Title: Putative auto-transporter adhesin head GIN domain-containing protein (ZMO0223), Zymomonas mobilis

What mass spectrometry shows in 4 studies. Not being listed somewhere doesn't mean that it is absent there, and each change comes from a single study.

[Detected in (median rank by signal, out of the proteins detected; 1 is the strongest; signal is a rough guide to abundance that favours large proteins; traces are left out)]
• cultured cells [#950 of 1700 (1 study)]

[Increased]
• cellobiose-adapted growth vs glucose growth, in cell pellets of Zymomonas mobilis ZM4 expressing Caulobacter crescentus glycosyl hydrolase GH3: 1.5x (n=3)
• minimal vs rich medium, anaerobic, growth phase, in Zymomonas mobilis ZM4 cells grown in minimal medium with glucose vs Zymomonas mobilis ZM4 cells grown in rich medium with glucose: 4.5x (n=3)
• minimal vs rich medium, anaerobic, stationary phase, in Zymomonas mobilis ZM4 cells grown in minimal medium with glucose vs Zymomonas mobilis ZM4 cells grown in rich medium with glucose: 5.4x (n=3)
• ammonium-limited shift to N2 fixation (2 h) vs ammonium-replete control at 2 h, in anaerobic minimal-medium cultures of Zymomonas mobilis ZM4 grown on glucose: 1.6x (n=2)

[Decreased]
• 25% hydrolysate vs minimal medium, in Zymomonas mobilis ZM4 cultures grown anaerobically: 2.4x (n=3)
• 50% hydrolysate vs minimal medium, in Zymomonas mobilis ZM4 cultures grown anaerobically: 4x (n=3)
• 100% hydrolysate vs minimal medium, in Zymomonas mobilis ZM4 cultures grown anaerobically: 4.2x (n=3)
• 0.15 M isobutanol vs untreated minimal medium, in Zymomonas mobilis ZM4 cultures grown anaerobically: 2.3x (n=4)